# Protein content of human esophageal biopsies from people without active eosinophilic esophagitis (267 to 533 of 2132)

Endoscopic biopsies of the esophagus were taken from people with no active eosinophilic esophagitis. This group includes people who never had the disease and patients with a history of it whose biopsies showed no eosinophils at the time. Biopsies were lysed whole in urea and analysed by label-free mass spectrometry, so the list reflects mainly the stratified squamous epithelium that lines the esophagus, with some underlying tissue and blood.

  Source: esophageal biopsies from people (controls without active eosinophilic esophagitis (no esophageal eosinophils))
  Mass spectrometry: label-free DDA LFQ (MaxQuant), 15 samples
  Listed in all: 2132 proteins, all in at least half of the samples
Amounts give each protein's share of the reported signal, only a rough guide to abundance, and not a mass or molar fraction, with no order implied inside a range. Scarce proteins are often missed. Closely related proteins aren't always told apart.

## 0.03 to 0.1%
  AK2, Adenylate kinase 2, mitochondrial
  AKR1A1, Aldo-keto reductase family 1 member A1
  ANXA5, Annexin A5
  BLVRB, Flavin reductase (NADPH)
  C3, Complement C3
  CAPZB, F-actin-capping protein subunit beta
  CBR3, Carbonyl reductase [NADPH] 3
  CD9, CD9 antigen
  CES2, Cocaine esterase
  CLIC3, Chloride intracellular channel protein 3
  CLTC, Clathrin heavy chain 1
  CNBP, CCHC-type zinc finger nucleic acid binding protein
  COX4I1, Cytochrome c oxidase subunit 4 isoform 1, mitochondrial
  CRCT1, Cysteine-rich C-terminal protein 1
  CRIP2, Cysteine-rich protein 2
  CRYAB, Alpha-crystallin B chain
  CTNNA1, Catenin alpha-1
  CTTN, Src substrate cortactin
  DSC2, Desmocollin-2
  DSC3, Desmocollin-3
  EEF1B2, Elongation factor 1-beta
  EPS8L1, Epidermal growth factor receptor kinase substrate 8-like protein 1
  FAU, Ubiquitin-like FUBI-ribosomal protein eS30 fusion protein
  FGG, Fibrinogen gamma chain
  H2BC12/H2BC12L, Histone H2B type 1-K
  HMGA1, High mobility group protein HMG-I/HMG-Y
  HMGN4, High mobility group nucleosome-binding domain-containing protein 4
  HNRNPA3, Heterogeneous nuclear ribonucleoprotein A3
  HNRNPH1, Heterogeneous nuclear ribonucleoprotein H
  HSP90AA1, Heat shock protein HSP 90-alpha
  JPT1, Jupiter microtubule associated homolog 1
  KRT16, Keratin, type I cytoskeletal 16
  MDH1, Malate dehydrogenase, cytoplasmic
  NCL, Nucleolin
  NONO, Non-POU domain-containing octamer-binding protein
  PI3, Elafin
  PSMA1, Proteasome subunit alpha type-1
  RACK1, Small ribosomal subunit protein RACK1
  RPL10A, Large ribosomal subunit protein uL1
  RPL17, Large ribosomal subunit protein uL22
  RPL18, Large ribosomal subunit protein eL18
  RPL18A, Large ribosomal subunit protein eL20
  RPL39, Large ribosomal subunit protein eL39
  RPL5, Large ribosomal subunit protein uL18
  RPS12, Small ribosomal subunit protein eS12
  RPS15, Small ribosomal subunit protein uS19
  RPS16, Small ribosomal subunit protein uS9
  RPS21, Small ribosomal subunit protein eS21
  RPS26, Small ribosomal subunit protein eS26
  RPS28, Small ribosomal subunit protein eS28
  RPS3A, Small ribosomal subunit protein eS1
  RPS5, Small ribosomal subunit protein uS7
  RPS7, Small ribosomal subunit protein eS7
  SARG, Specifically androgen-regulated gene protein
  SCP2, Sterol carrier protein 2
  SOD1, Superoxide dismutase [Cu-Zn]
  SPRR1B, Cornifin-B
  SUMO2, Small ubiquitin-related modifier 2
  TBCA, Tubulin-specific chaperone A
  TPT1, Translationally-controlled tumor protein
  UBE2V1, Ubiquitin-conjugating enzyme E2 variant 1
  VDAC1, Non-selective voltage-gated ion channel VDAC1

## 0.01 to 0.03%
  ACADVL, Very long-chain specific acyl-CoA dehydrogenase, mitochondrial
  ACO2, Aconitate hydratase, mitochondrial
  ACTR2, Actin-related protein 2
  ADIRF, Adipogenesis regulatory factor
  AHCY, Adenosylhomocysteinase
  ALDH2, Aldehyde dehydrogenase, mitochondrial
  ALDH4A1, Delta-1-pyrroline-5-carboxylate dehydrogenase, mitochondrial
  ALYREF, THO complex subunit 4
  ANXA11, Annexin A11
  ANXA4, Annexin A4
  Arf1, ADP-ribosylation factor 1
  ARPC1A, Actin-related protein 2/3 complex subunit 1A
  Arpc4, Actin-related protein 2/3 complex subunit 4
  ARPC5, Actin-related protein 2/3 complex subunit 5
  ATP1A1, Sodium/potassium-transporting ATPase subunit alpha-1
  ATP5F1E, ATP synthase F(1) complex subunit epsilon, mitochondrial
  ATP5IF1, ATPase inhibitor, mitochondrial
  ATP5ME, ATP synthase F(0) complex subunit e, mitochondrial
  ATP5PO, ATP synthase peripheral stalk subunit OSCP, mitochondrial
  BAG3, BAG family molecular chaperone regulator 3
  BTF3, Transcription factor BTF3
  CAPN1, Calpain-1 catalytic subunit
  CAPNS1, Calpain small subunit 1
  CAT, Catalase
  CCT2, T-complex protein 1 subunit beta
  CCT3, T-complex protein 1 subunit gamma
  CCT4, T-complex protein 1 subunit delta
  CCT5, T-complex protein 1 subunit epsilon
  CCT6A, T-complex protein 1 subunit zeta
  CCT8, T-complex protein 1 subunit theta
  CDA, Cytidine deaminase
  CDH1, Cadherin-1
  CEACAM5, Cell adhesion molecule CEACAM5
  CHMP4B, Charged multivesicular body protein 4b
  CNN3, Calponin-3
  COMT, Catechol O-methyltransferase
  CORO1B, Coronin-1B
  COX6C, Cytochrome c oxidase subunit 6C
  CPNE3, Copine-3
  CPSF6, Cleavage and polyadenylation specificity factor subunit 6
  CRIP1, Cysteine-rich protein 1
  CROCC, Rootletin
  CRYBG1, Beta/gamma crystallin domain-containing protein 1
  CS, Citrate synthase, mitochondrial
  CSTA, Cystatin-A
  CTNNB1, Catenin beta-1
  CTNND1, Catenin delta-1
  CYSRT1, Cysteine-rich tail protein 1
  CZIB, CXXC motif containing zinc binding protein
  DBNL, Drebrin-like protein
  DDX17, Probable ATP-dependent RNA helicase DDX17
  DDX39B, Spliceosome RNA helicase DDX39B
  DLD, Dihydrolipoyl dehydrogenase, mitochondrial
  DYNLL1, Dynein light chain 1, cytoplasmic
  ECH1, Delta(3,5)-Delta(2,4)-dienoyl-CoA isomerase, mitochondrial
  EIF1, Eukaryotic translation initiation factor 1
  EIF3I, Eukaryotic translation initiation factor 3 subunit I
  EIF6, Eukaryotic translation initiation factor 6
  ERO1A, ERO1-like protein alpha
  ERP44, Endoplasmic reticulum resident protein 44
  FASN, Fatty acid synthase
  FGB, Fibrinogen beta chain
  FGFBP1, Fibroblast growth factor-binding protein 1
  FKBP1A, Peptidyl-prolyl cis-trans isomerase FKBP1A
  FKBP4, Peptidyl-prolyl cis-trans isomerase FKBP4
  FLNA, Filamin-A
  G3BP1, Ras GTPase-activating protein-binding protein 1
  GC, Vitamin D-binding protein
  GFUS, GDP-L-fucose synthase
  GLUD1/GLUD2, Glutamate dehydrogenase 1, mitochondrial
  GNAI2, Guanine nucleotide-binding protein G(i) subunit alpha-2
  GNB2, Guanine nucleotide-binding protein G(I)/G(S)/G(T) subunit beta-2
  GRN, Progranulin
  H2bc26/H2bu2, Histone H2B type 3-B
  HADHA, Trifunctional enzyme subunit alpha, mitochondrial
  HADHB, Trifunctional enzyme subunit beta, mitochondrial
  HMGB2, High mobility group protein B2
  HMGN1, Non-histone chromosomal protein HMG-14
  HNRNPD, Heterogeneous nuclear ribonucleoprotein D0
  HNRNPL, Heterogeneous nuclear ribonucleoprotein L
  HOPX, Homeodomain-only protein
  HP1BP3, Heterochromatin protein 1-binding protein 3
  HSD17B4, Peroxisomal multifunctional enzyme type 2
  HSPA6/HSPA7, Heat shock 70 kDa protein 6
  IDH1, Isocitrate dehydrogenase [NADP] cytoplasmic
  IDH2, Isocitrate dehydrogenase [NADP], mitochondrial
  IGHG3, Immunoglobulin heavy constant gamma 3
  IGHG4, Immunoglobulin heavy constant gamma 4
  IGKV2-40/IGKV2D-40/IGKV2-28/…, Immunoglobulin kappa variable 2-40
  IK, Protein Red
  IQGAP1, Ras GTPase-activating-like protein IQGAP1
  KHDRBS1, KH domain-containing, RNA-binding, signal transduction-associated protein 1
  KLK13, Kallikrein-13
  KNG1, Kininogen-1
  KPNB1, Importin subunit beta-1
  KRT10, Keratin, type I cytoskeletal 10
  KRT2, Keratin, type II cytoskeletal 2 epidermal
  KRT7, Keratin, type II cytoskeletal 7
  KRT9, Keratin, type I cytoskeletal 9
  LAD1, Ladinin-1
  LASP1, LIM and SH3 domain protein 1
  LGALS1, Galectin-1
  LMNB1, Lamin-B1
  LMO7, LIM domain only protein 7
  LRR1, Leucine-rich repeat protein 1
  LTA4H, Leukotriene A-4 hydrolase
  LUM, Lumican
  MACROH2A1, Core histone macro-H2A.1
  MAP4, Microtubule-associated protein 4
  MTPN, Myotrophin
  MYH14, Myosin-14
  MYL12A/MYL12B, Myosin regulatory light chain 12A
  NACA, Nascent polypeptide-associated complex subunit alpha
  NAGK, N-acetyl-D-glucosamine kinase
  NAMPT, Nicotinamide phosphoribosyltransferase
  NIBAN2, Protein Niban 2
  NPEPPS, Puromycin-sensitive aminopeptidase
  NUCKS1, Nuclear ubiquitous casein and cyclin-dependent kinase substrate 1
  ORM1, Alpha-1-acid glycoprotein 1
  PA2G4, Proliferation-associated protein 2G4
  PABPC1, Polyadenylate-binding protein 1
  PAICS, Bifunctional phosphoribosylaminoimidazole carboxylase/phosphoribosylaminoimidazole succinocarboxamide synthetase
  PCBP2, Poly(rC)-binding protein 2
  PCK2, Phosphoenolpyruvate carboxykinase [GTP], mitochondrial
  PDCD6IP, Programmed cell death 6-interacting protein
  PDIA6, Protein disulfide-isomerase A6
  PDLIM1, PDZ and LIM domain protein 1
  PGM2, Phosphopentomutase
  PHB1, Prohibitin 1
  Phb2, Prohibitin-2
  PHGDH, D-3-phosphoglycerate dehydrogenase
  PLEC, Plectin
  PLIN3, Perilipin-3
  PPA1, Inorganic pyrophosphatase
  PPIB, Peptidyl-prolyl cis-trans isomerase B
  PPP1CB, Serine/threonine-protein phosphatase PP1-beta catalytic subunit
  PPP2R1A, Serine/threonine-protein phosphatase 2A 65 kDa regulatory subunit A alpha isoform
  PRDX3, Thioredoxin-dependent peroxide reductase, mitochondrial
  PRDX6, Peroxiredoxin-6
  PSMB6, Proteasome subunit beta type-6
  PSMD2, 26S proteasome non-ATPase regulatory subunit 2
  PTBP1, Polypyrimidine tract-binding protein 1
  PTGES3, Prostaglandin E synthase 3
  PTGR1, Prostaglandin reductase 1
  RAB11B, Ras-related protein Rab-11B
  RAC2, Ras-related C3 botulinum toxin substrate 2
  RBM3, RNA-binding protein 3
  Rhoa, Transforming protein RhoA
  RNH1, Ribonuclease inhibitor
  ROCK1, Rho-associated protein kinase 1
  RPL13A, Large ribosomal subunit protein uL13
  RPL30, Large ribosomal subunit protein eL30
  RPL35A, Large ribosomal subunit protein eL33
  RPL36, Large ribosomal subunit protein eL36
  Rpl36a, Large ribosomal subunit protein eL42
  RPL37A, Large ribosomal subunit protein eL43
  RPL38, Large ribosomal subunit protein eL38
  RPS24, Small ribosomal subunit protein eS24
  RPS3, Small ribosomal subunit protein uS3
  S100A10, Protein S100-A10
  SERPINB2, Plasminogen activator inhibitor 2
  SERPINC1, Antithrombin-III
  SH3GL1, Endophilin-A2
  SH3GLB2, Endophilin-B2
  SNRPD2, Small nuclear ribonucleoprotein Sm D2
  SNX3, Sorting nexin-3
  SPATS2L, SPATS2-like protein
  SRP14, Signal recognition particle 14 kDa protein
  SRSF1, Serine/arginine-rich splicing factor 1
  SRSF2, Serine/arginine-rich splicing factor 2
  SRSF6, Serine/arginine-rich splicing factor 6
  SRSF7, Serine/arginine-rich splicing factor 7
  STIP1, Stress-induced-phosphoprotein 1
  STMN1, Stathmin
  SYNCRIP, Heterogeneous nuclear ribonucleoprotein Q
  TCP1, T-complex protein 1 subunit alpha
  TMA7, Translation machinery-associated protein 7
  TMEM109, Voltage-gated monoatomic cation channel TMEM109
  TMOD3, Tropomodulin-3
  TMPRSS11B, Transmembrane protease serine 11B
  TPD52, Tumor protein D52
  TPD52L1, Tumor protein D53
  TPM4, Tropomyosin alpha-4 chain
  TRA2B, Transformer-2 protein homolog beta
  TRIM28, Transcription intermediary factor 1-beta
  TTLL12, Tubulin--tyrosine ligase-like protein 12
  TUBA1C, Tubulin alpha-1C chain
  TUBB8, Tubulin beta-8 chain
  TUFM, Elongation factor Tu, mitochondrial
  TXNDC17, Thioredoxin domain-containing protein 17
  TXNL1, Thioredoxin-like protein 1
  UBA1, Ubiquitin-like modifier-activating enzyme 1
  UBE2V2, Ubiquitin-conjugating enzyme E2 variant 2
  UQCRC1, Cytochrome b-c1 complex subunit 1, mitochondrial
  UQCRC2, Cytochrome b-c1 complex subunit 2, mitochondrial
  UQCRH, Cytochrome b-c1 complex subunit 6, mitochondrial
  VAMP8, Vesicle-associated membrane protein 8
  VAT1, Synaptic vesicle membrane protein VAT-1 homolog
  VPS4B, Vacuolar protein sorting-associated protein 4B
  WDR1, WD repeat-containing protein 1
  XRCC5, X-ray repair cross-complementing protein 5
  XRCC6, X-ray repair cross-complementing protein 6
  YBX1, Y-box-binding protein 1
  YBX3, Y-box-binding protein 3
  YWHAH, 14-3-3 protein eta